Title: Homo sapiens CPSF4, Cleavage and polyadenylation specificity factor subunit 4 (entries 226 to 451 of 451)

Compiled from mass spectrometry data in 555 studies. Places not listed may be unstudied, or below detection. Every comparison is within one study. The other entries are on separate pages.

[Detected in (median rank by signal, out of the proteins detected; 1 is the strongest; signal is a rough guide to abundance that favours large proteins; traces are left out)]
* COR-L24 cells	rank 4000 of 8500 (1 study)
* OCI-AML2 cells	rank 3200 of 5200 (2 studies, 2700 to 3700)
* liver endothelial cells	rank 4000 of 8400 (1 study)
* RKO cells	rank 3700 of 7000 (5 studies, 2400 to 5100)
* lung tumor	rank 3600 of 6800 (2 studies, 2400 to 4900)
* mammary epithelial and breast cancer cell lines	rank 2900 of 4300 (1 study)
* AsPC-1 cells	rank 3600 of 6700 (1 study)
* PL-21 cells	rank 3300 of 5700 (1 study)
* RS4;11 cells	rank 3400 of 5800 (1 study)
* HaCaT cells	rank 4100 of 8400 (3 studies, 3200 to 4300)
* DKFZ-BT66 cells	rank 3400 of 5700 (1 study)
* H441 cells	rank 3900 of 7700 (2 studies, 3900 to 4000)
* cholangiocytes	rank 3900 of 7500 (1 study)
* GAMG cells	rank 3700 of 7000 (2 studies, 3300 to 4100)
* prostate cancer organoids	rank 3800 of 7100 (1 study)
* AML blasts	rank 3400 of 5800 (2 studies, 3200 to 3600)
* liver sinusoidal endothelial cells	rank 3700 of 6800 (1 study)
* blood outgrowth endothelial cells	rank 4100 of 8300 (1 study)
* MM6 cells	rank 3500 of 5900 (1 study)
* SIG-M5 cells	rank 3400 of 5800 (1 study)
* U1 cells (Homo sapiens with Human immunodeficiency virus 1)	rank 3600 of 6400 (1 study)
* OVCAR-8 cells	rank 3500 of 6000 (1 study)
* U-937 cells	rank 3500 of 6100 (4 studies, 2500 to 3900)
* HepAD38 cells	rank 3000 of 4400 (1 study)
* SK-MEL-147 cells	rank 4000 of 8000 (1 study)
* BLM cells	rank 4000 of 7700 (1 study)
* A549 cells	rank 3900 of 7300 (15 studies, middle half 2900 to 4000)
* SK-MEL-239 cells	rank 3100 of 4700 (1 study)
* DAOY cells	rank 3500 of 5900 (2 studies, 3400 to 3600)
* A549-hACE2 cells (Homo sapiens with Severe acute respiratory syndrome coronavirus 2)	rank 3700 of 6700 (1 study)
* SCaBER cells	rank 3400 of 5400 (1 study)
* SUM159PT cells	rank 3700 of 6400 (3 studies, 1000 to 4100)
* HUVEC-CS cells	rank 3500 of 5900 (1 study)
* astrocytes (Homo sapiens with Human immunodeficiency virus 1 with Severe acute respiratory syndrome coronavirus 2)	rank 3400 of 5600 (1 study)
* granulosa cells	rank 3500 of 5700 (1 study)
* umbilical vein endothelial cells	rank 3600 of 6000 (2 studies, 2700 to 4500)
* ML-2 cells	rank 3500 of 5800 (1 study)
* MCF10A cells	rank 4000 of 7300 (4 studies, 3700 to 4600)
* KG-1 cells	rank 3600 of 6000 (1 study)
* NIH:OVCAR-3 cells	rank 3300 of 4900 (1 study)
* tumor pericytes	rank 3500 of 5600 (1 study)
* A549-ACE2 cells	rank 3400 of 5400 (2 studies, 3100 to 3800)
* MD55A3 cells	rank 4100 of 7700 (1 study)
* dermal fibroblasts	rank 3800 of 6400 (3 studies, 3300 to 4900)
* SK-OV-3 cells	rank 3300 of 4900 (1 study)
* OVSAHO cells	rank 3300 of 5000 (1 study)
* VL-17A cells	rank 3700 of 6100 (1 study)
* peripheral blood leukemia cells	rank 3600 of 5600 (3 studies, 3500 to 3600)
* cardiac endothelial cells	rank 4400 of 8400 (1 study)
* OCI-AML5 cells	rank 3700 of 5900 (1 study)
* KG-1a cells	rank 3700 of 6000 (1 study)
* LS1034 cells	rank 4200 of 7900 (1 study)
* aortic smooth muscle cells	rank 3500 of 5300 (1 study)
* prostate cancer cells	rank 4400 of 8400 (2 studies, 3800 to 4900)
* bladder cancer cell lines	rank 3400 of 4900 (1 study)
* KURAMOCHI cells	rank 3400 of 5100 (1 study)
* MDA-MB-468 cells	rank 4000 of 6700 (3 studies, 2100 to 4300)
* glioma stem cells	rank 4500 of 8500 (2 studies, 3300 to 5600)
* BE(2)-C cells	rank 4200 of 7400 (1 study)
* ovarian tumor	rank 4100 of 7300 (3 studies, 4100 to 4200)
* SKM-1 cells	rank 3800 of 6000 (1 study)
* GP2d cells	rank 4000 of 6700 (1 study)
* A549-hACE2 cells	rank 4000 of 6700 (1 study)
* QBI-293 cells	rank 4100 of 7000 (1 study)
* A549-ACE2 cells (Homo sapiens with Severe acute respiratory syndrome coronavirus 2)	rank 3600 of 5400 (2 studies, 3300 to 3900)
* astrocytes (Homo sapiens with Severe acute respiratory syndrome coronavirus 2)	rank 3700 of 5600 (1 study)
* astrocytes	rank 3700 of 5600 (1 study)
* ovarian clear cell carcinoma cells	rank 3900 of 6100 (1 study)
* LPS141 cells	rank 4500 of 8200 (1 study)
* MRC-5 cells (Homo sapiens with Simian adenovirus Y25 with Severe acute respiratory syndrome coronavirus 2)	rank 3800 of 5900 (1 study)
* fibroblasts (Homo sapiens with human cytomegalovirus)	rank 4100 of 6600 (1 study)
* Ewing sarcoma xenograft tumors (Homo sapiens with Mus musculus)	rank 3700 of 5600 (1 study)
* glioblastoma cells	rank 4300 of 7200 (3 studies, 2300 to 5100)
* PSN1 cells	rank 4700 of 8900 (1 study)
* DU145 cells	rank 3900 of 6000 (1 study)
* BT-549 cells	rank 4400 of 7500 (1 study)
* tumor	rank 4000 of 6200 (1 study)
* peripheral blood AML blasts	rank 3800 of 5500 (1 study)
* iPSC-derived myoblasts	rank 3900 of 5700 (1 study)
* skin organoid epidermis	rank 4300 of 7100 (1 study)
* HCCLM3 cells	rank 3900 of 5800 (1 study)
* blastocyst	rank 3900 of 5800 (1 study)
* NCI-H1975 cells	rank 4600 of 7900 (1 study)
* HMy2.C1R cells	rank 4500 of 7700 (1 study)
* kidney tubular epithelial cells	rank 4900 of 9200 (1 study)
* pancreatic cancer cells	rank 4300 of 7000 (2 studies, 3900 to 4800)
* SW1463 cells	rank 4800 of 8600 (1 study)
* endothelial colony forming cells	rank 4700 of 8300 (1 study)
* A549-ACE2 cells (Homo sapiens with Severe acute respiratory syndrome-related coronavirus)	rank 3900 of 5700 (1 study)
* synovial membrane	rank 4300 of 7000 (1 study)
* lung	rank 4900 of 8800 (3 studies, 3300 to 5800)
* medulloblastoma	rank 4600 of 7700 (2 studies, 3900 to 5200)
* TIG-3 cells	rank 4300 of 6700 (1 study)
* Calu-3 cells (Homo sapiens with Severe acute respiratory syndrome coronavirus 2)	rank 4600 of 7400 (3 studies, 2900 to 4800)
* LM2 cells	rank 4600 of 7400 (1 study)
* SET-2 cells	rank 4100 of 5900 (1 study)
* SK-MEL-2 cells	rank 4300 of 6600 (1 study)
* OV81.2 cells	rank 4600 of 7200 (1 study)
* cardiac organoids	rank 4400 of 6600 (1 study)
* iPSC-derived retinal pigment epithelium	rank 4700 of 7600 (1 study)
* SKOV3-IP1 cells	rank 4300 of 6300 (1 study)
* PEO1 cells	rank 4300 of 6300 (1 study)
* NCI-H1568 cells	rank 4600 of 7200 (1 study)
* HFFF2 cells (Homo sapiens with Human betaherpesvirus 5)	rank 4600 of 6800 (1 study)
* WM239A cells	rank 4700 of 7200 (1 study)
* microglia	rank 4800 of 7200 (1 study)
* colon organoids	rank 4900 of 7500 (1 study)
* MFM223 and MDA-MB-231 cells	rank 4700 of 6900 (1 study)
* liver metastasis	rank 4800 of 7000 (1 study)
* breast	rank 4900 of 7300 (1 study)
* medulloblastoma tumor	rank 5300 of 8300 (1 study)
* urothelial cells (Homo sapiens with BK polyomavirus)	rank 5100 of 7500 (1 study)
* Ewing sarcoma cells	rank 5000 of 7300 (1 study)
* urothelial cells	rank 5100 of 7500 (1 study)
* iPSC-derived dopaminergic neurons	rank 5500 of 8800 (1 study)
* fibroblasts (Homo sapiens with Murine respirovirus)	rank 5100 of 7300 (1 study)
* melanoma cells	rank 5100 of 7400 (1 study)
* MAST109 cells	rank 5700 of 8700 (1 study)
* Mast97 cells	rank 5700 of 8700 (1 study)
* KCNR cells	rank 5800 of 8700 (1 study)

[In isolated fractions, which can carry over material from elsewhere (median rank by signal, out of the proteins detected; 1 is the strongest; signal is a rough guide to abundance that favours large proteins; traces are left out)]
* naive pluripotent stem cells, chromatin	rank 430 of 5600 (1 study)
* U2OS cells, microtubule-enriched residue	rank 590 of 2800 (1 study)
* U2OS cells, chromatin	rank 670 of 3600 (2 studies, 560 to 780)
* RPE1 cells, chromatin	rank 780 of 4600 (1 study)
* HCT116 cells, nucleus	rank 600 of 2300 (1 study)
* HEK293 cells, chromatin	rank 880 of 4500 (1 study)
* foreskin fibroblasts, nucleus	rank 900 of 4500 (1 study)
* HEK293F cells, nucleus	rank 1100 of 5100 (1 study)
* engineered vascular tissue, ECM-enriched extract (guanidine)	rank 1800 of 7800 (1 study)

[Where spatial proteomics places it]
* nucleus	U2OS cells, NCI-H1568 cells, NCI-H1975 cells, NCI-H2009 cells, Flp-In 293 cells, SGBS preadipocytes

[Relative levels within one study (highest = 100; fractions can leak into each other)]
* Kasumi-1 cells 100, Mono-Mac-6 cells 98, HEL92.1.7 cells 95, THP-1 cells 92, down to SET-2 cells 44
* Huh7 cells 100, HepG2 cells 95, Hep3B cells 90, HuH-6 cells 84, down to SNU-387 cells 47
* K562 cells 100, A431 cells 67, NCI-H2030 cells 64, SK-MEL-2 cells 59, down to NCI-H1975 cells 41
* HPAC cells 100, Panc 10.05 cells 83, SW1990 cells 47, PANC-1 cells 37, down to AsPC-1 cells 28
* Huh7 cells 100, HepG2 cells 95, Hep3B cells 90, Huh-6 cells 83, down to SNU-387 cells 46
* fractions of neural stem cells: nucleus 100, whole 47, cytosol 35

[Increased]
* thalidomide-degrader-resistant vs parental [human A1847 ovarian cancer cells]: quantified only in Thal-resistant (n=4)
* ancestral SARS-CoV-2 (3 days) vs not infected [human Calu-3 lung adenocarcinoma cells]: 1.9-fold (n=3)
* alpha variant SARS-CoV-2 (3 days) vs not infected [human Calu-3 lung adenocarcinoma cells]: 1.6-fold (n=3)
* cPDS vs untreated [human HEK293T cells]: 1.8-fold (n=5)
* 50 µM mitragynine (24 h) vs DMSO vehicle [human HT-29 colorectal adenocarcinoma cells]: 1.7-fold (n=5)
* pro-fibrotic conditions (no bFGF, higher seeding density) vs control (bFGF) [decellularized extracellular matrix deposited by iPSC-derived cardiac fibroblasts]: 2.7-fold (n=3)
* day 7 of differentiation vs day 0 iPSCs [human Ff-I01 iPSCs differentiated into hepatocyte-like cells in 2D culture]: 1.6-fold (n=3)
* hepatocellular carcinoma tumor vs adjacent non-tumor tissue [liver tissue from patients with hepatocellular carcinoma]: 1.9-fold (n=124)
* lymphocyte-rich hepatocellular carcinoma vs adjacent normal tissue [formalin-fixed paraffin-embedded liver tissue from patients with hepatocellular carcinoma]: 1.8-fold (n=13)
* MEK inhibitor (72 h) vs DMSO [human high-grade serous ovarian cancer cells]: 2.6-fold (n=3)
* PRLX-93936 (500 nM, 10 h) vs DMSO [human PANC-1 pancreatic cancer cells]: 1.5-fold (n=3)
* heterozygous USP7 knockout vs wild type, undifferentiated [human SH-SY5Y neuroblastoma cells]: 1.6-fold (n=3)
* differentiated vs undifferentiated, wild type [human SH-SY5Y neuroblastoma cells]: 1.8-fold (n=3)

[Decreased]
* gefitinib-resistant HCC827/GR vs parental HCC827 [human HCC827 lung adenocarcinoma cells]: 2.4-fold (n=3)
* 14 days on 3D PDMS scaffolds vs day 0 [CD34-positive hematopoietic stem cells from mobilized peripheral blood of healthy donors, expanded in vitro]: 2.2-fold (n=4)
* ionizing radiation-induced senescence vs proliferating cells [human hTERT RPE-1 retinal pigment epithelial cells]: 2.1-fold (n=4)
* Ngn2-induced neurons (18 days) vs hiPSCs [human hiPSC-derived Ngn2-induced neurons vs human hiPSCs]: 2.3-fold (n=2)
* day 2 vs day 0 of neuronal differentiation [H9 human embryonic stem cells differentiating into induced neurons by NGN2 induction]: 1.3-fold (n=2)
* day 7 of neuronal induction vs undifferentiated iPSCs [human iPSC-derived cells carrying doxycycline-inducible NGN2, cultured feeder-free]: 1.7-fold (n=3)
* day 14 of neuronal induction vs undifferentiated iPSCs [human iPSC-derived cells carrying doxycycline-inducible NGN2, cultured feeder-free]: 1.8-fold (n=3)
* iPSC 201B7 vs parental dermal fibroblasts [human induced pluripotent stem cells 201B7 vs human dermal fibroblasts HDF1388 in culture]: 2.2-fold (n=3)
* day 60 vs day 5 of maturation, wild type [human iPSC-derived cardiomyocytes]: 3.7-fold (n=3)
* iPSC-derived endothelial cells (day 21) vs undifferentiated iPSCs [human iPSC-derived endothelial cells vs human induced pluripotent stem cells]: 2.3-fold (n=3)
* day 14 of neuronal differentiation vs undifferentiated iPSCs [human KOLF2.1J iPSCs differentiated into neurons in culture]: 2.1-fold (n=5)
* day 21 of differentiation vs day 0 iPSCs [human Ff-I01 iPSCs differentiated into hepatocyte-like cells in 2D culture]: 1.5-fold (n=3)
* heat shock (0 h recovery) vs mock shock [NP-40-soluble proteins of human K562 cells]: 1.5-fold (n=3)
* heat shock (1 h recovery) vs mock shock [NP-40-soluble proteins of human K562 cells]: 1.3-fold (n=3)
* heat shock (2 h recovery) vs mock shock [NP-40-soluble proteins of human K562 cells]: 1.4-fold (n=3)
* ATP6V1E1 knockdown vs non-targeting control [lysosomes isolated by Lyso-IP from human K562 CRISPRi cells (total lysosomal extract)]: 1.4-fold (n=3)
* LNCaP prostate cancer cells vs benign RWPE-1 cells, both in MEM [human LNCaP prostate cancer cells vs human RWPE-1 benign prostate epithelial cells]: 1.6-fold (n=3)
* cisplatin-resistant vs cisplatin-sensitive [human MDA-MB-231 triple-negative breast cancer cells]: 1.5-fold (n=3)
* palbociclib (7 days) vs DMSO, in serum-containing medium [human MDA-MB-231 breast cancer cells]: 1.5-fold (n=2)
* palbociclib (7 days) vs DMSO, serum-free medium for the last 24 h [human MDA-MB-231 breast cancer cells]: 1.4-fold (n=3)
* day 10 vs day 1 of differentiation, with IGF1 [primary human myotubes differentiated in culture from skeletal muscle myoblasts in serum-free medium]: 1.6-fold (n=4)
* wheldone (1 µM, 24 h) vs DMSO [human OV231 ovarian cancer cells]: 1.7-fold (n=3)
* wheldone (1 µM, 24 h) vs DMSO [human OVCAR3 ovarian cancer cells]: 1.5-fold (n=3)
* day 8 vs day 0 of neuronal induction, 2D culture [human ReNcell neural stem cells differentiated into neurons]: 1.5-fold (n=2)
* day 18 vs day 0 of neuronal induction, 2D culture [human ReNcell neural stem cells differentiated into neurons]: 1.8-fold (n=2)
* day 8 vs day 0 of neuronal induction, 3D culture [human ReNcell neural stem cells differentiated into neurons]: 1.4-fold (n=2)
* day 18 vs day 0 of neuronal induction, 3D culture [human ReNcell neural stem cells differentiated into neurons]: 1.6-fold (n=2)
* temozolomide for 6 days vs untreated [human U251 glioblastoma cells under continuous temozolomide treatment]: 1.9-fold (n=5)
* aging vs control [human WI-38 fibroblast cells]: 1.6-fold

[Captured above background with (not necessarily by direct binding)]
* BirA*-TLK2 pull-down vs BirA* alone [streptavidin pull-downs of biotinylated proteins from human AD-293 cells transiently expressing BirA* fusions, grown with biotin]: 2-fold (n=9)
* DHX15 pull-down vs control IgG [immunoprecipitates from cultured human cells carrying a control Renilla sgRNA]: 5.5-fold (n=3)
* guanidine-extracted ECM-enriched fraction vs tissue lysis buffer soluble fraction [engineered vascular tissues (fibrin-based 3D hydrogels) from primary human aortic smooth muscle cells, deglycosylated]: 7.6-fold (n=7)
* PIH1D1 BioID vs EGFP BioID, with FBS [streptavidin pull-downs of BioID-labelled proteins from human Flp-In T-REx 293 cells]: 2.1-fold (n=3)
* PIH1D1 BioID vs EGFP BioID, starvation [streptavidin pull-downs of BioID-labelled proteins from human Flp-In T-REx 293 cells]: 2.1-fold (n=3)
* ADAR1 p150 wild-type bait vs GFP control bait, no interferon [tagged-bait pull-downs from human Flp-In T-REx 293 cells]: 5.6-fold (n=2)
* anti-ASPSCR1 IP vs control IgG IP [nuclear extracts of human FU-UR-1 renal cell carcinoma cells]: 2.1-fold (n=2)
* tLT330-BirA*Flag pull-down vs BirA*Flag alone [streptavidin pull-downs from human HEK293 cells]: 6.5-fold (n=3)
* organic solvent extraction followed by Ti4+-IMAC capture vs total cell lysate [human 293T cells]: 17-fold (n=3)
* organic solvent extraction of cross-linked nucleic acid-protein complexes vs total cell lysate [human 293T cells]: 7.6-fold (n=3)
* BioID-Myc-EYA4 pull-down vs BioID-Myc alone [streptavidin pull-downs of biotinylated proteins from human HEK293T cells expressing BioID-Myc constructs]: 3.3-fold (n=4)
* TurboID-FOXD1 pull-down vs TurboID alone [streptavidin pull-downs from human 293T cells expressing TurboID]: quantified only in FOXD1 bait (n=3)
* TurboID-FOXN4 pull-down vs TurboID alone [streptavidin pull-downs from human 293T cells expressing TurboID]: quantified only in FOXN4 bait (n=3)
* EGFP-RBM10 pull-down vs EGFP alone, both untreated [anti-GFP pull-downs from human HEK293T cells expressing EGFP-RBM10 vs anti-GFP pull-downs from human HEK293T cells expressing EGFP]: 4-fold (n=3)
* HA-NS1 (F103/M106, G184) pull-down vs untransfected control [anti-HA pull-downs from human HEK293T cells]: 170-fold (n=4)
* full-length HA-NS1 (PR8, S103/I106, G184) pull-down vs untransfected control [anti-HA pull-downs from human HEK293T cells]: 9.5-fold (n=4)
* full-length HA-NS1 (F103/M106, G184) pull-down vs untransfected control [anti-HA pull-downs from human HEK293T cells]: 120-fold (n=4)
* MBD3-3xFLAG pull-down vs untagged control pull-down [anti-FLAG pull-downs from nuclear extract of human induced pluripotent stem cells]: quantified only in MBD3-FLAG (n=3)
* anti-ER pull-down vs rabbit IgG, both DMSO-treated [RIME pull-downs from human MCF7 cells]: quantified only in ER DMSO (n=4)
* anti-ER pull-down vs rabbit IgG, both Nutlin-treated [RIME pull-downs from human MCF7 cells]: 2.3-fold (n=4)
* CXXC1 pull-down vs IgG control [anti-IgG, anti-CXXC1 and anti-SETD1 immunoprecipitations from human multiple myeloma cells]: 9.9-fold (n=4)
* anti-SFPQ pull-down vs IgG pull-down, latent cells [pull-downs from human TREx-BCBL1-RTA B cell lymphoma cells latently infected with KSHV]: 5.5-fold (n=2)

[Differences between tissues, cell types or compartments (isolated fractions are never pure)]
* nucleus vs cytosol, resting cells [Homo sapiens CD4+ T cells]: 7.1-fold higher (n=3)
* nucleus vs cytoplasm in mock-infected cells [Homo sapiens cultured cells]: quantified only in mock nucleus (n=4)
* fibroblasts vs iPSCs [Homo sapiens]: 1.5-fold lower (n=3)
* foreskin fibroblasts vs H9 embryonic stem cells [Homo sapiens]: 1.3-fold lower (n=3)
* nuclear vs cytoplasmic fraction, mock-infected [Homo sapiens foreskin fibroblasts]: 40-fold higher (n=3)
* nuclear fraction vs cytoplasmic fraction [Homo sapiens HEK293F cells]: quantified only in nucleus input (n=4)
* HepG2 cells vs PH5CH hepatocytes [Homo sapiens]: 1.8-fold higher (n=3)
* HUVECs vs iPSCs [Homo sapiens]: 2.4-fold lower (n=3)
* nucleus vs whole cell input [human neural stem cells]: 1.9-fold higher (n=4)
* nucleus vs cytosol [human neural stem cells]: 2.8-fold higher (n=4)

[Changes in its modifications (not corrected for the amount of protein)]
* S202 phosphorylation (O95639): HBSS starvation (1 h) vs fed DMEM [human A549 cells]: 2.1-fold higher (n=6)
* S202 phosphorylation (O95639): 10% serum (10 min) vs untreated [human BT-474 cells]: 1.7-fold lower (n=4)
* S202 phosphorylation (O95639): 10% serum (10 min) vs untreated [human cardiac myocytes (HCM) in culture]: 1.7-fold lower (n=4)
* S202 phosphorylation (O95639): Salmonella infection (30 min) vs uninfected [human HCT116 cells]: 2.7-fold higher (n=3)
* S202 phosphorylation (O95639): Salmonella infection (2 h) vs uninfected [human HCT116 cells]: 1.7-fold higher (n=3)
* S202 phosphorylation (O95639): Salmonella infection for 2 h vs 30 min [human HCT116 cells]: 1.8-fold lower (n=3)
* S202 phosphorylation (O95639): DYRK1B-SFB overexpression (doxycycline, 36 h) vs DYRK1B control line [human RPE1 epithelial cells]: 1.4-fold higher (n=2)
* S202 phosphorylation (O95639): ionizing irradiation vs untreated, urea lysis [human U2OS osteosarcoma cells]: 2.4-fold higher (n=3)
* S202 phosphorylation (O95639): ionizing irradiation vs untreated, RNA-Bee lysis [human U2OS osteosarcoma cells]: 2.3-fold higher (n=3)
* S211 phosphorylation (O95639): 30 min anti-IgM stimulation vs unstimulated, both with DMSO solvent [human BL-2 Burkitt lymphoma cells]: 1.4-fold lower (n=2)
* S212 phosphorylation (O95639): Salmonella infection (30 min) vs uninfected [human HCT116 cells]: 2.6-fold lower (n=3)
* S212 phosphorylation (O95639): Salmonella infection (2 h) vs uninfected [human HCT116 cells]: 1.7-fold lower (n=3)
* S212 phosphorylation (O95639): DYRK1B-SFB overexpression (doxycycline, 36 h) vs DYRK1B control line [human RPE1 epithelial cells]: 1.4-fold lower (n=2)
* S212 phosphorylation (O95639): DYRK1A(WT)-SFB overexpression vs parental [human RPE-1 retinal pigment epithelial cells]: 2-fold lower (n=4)
* S212 phosphorylation (O95639): kinase-dead DYRK1A(K188R)-SFB vs wild-type DYRK1A-SFB overexpression [human RPE-1 retinal pigment epithelial cells]: 2-fold higher (n=4)
* S212 phosphorylation (O95639): LB-100 (4 µM, 12 h) vs untreated [human SW-480 colorectal adenocarcinoma cells]: 1.8-fold lower (n=4)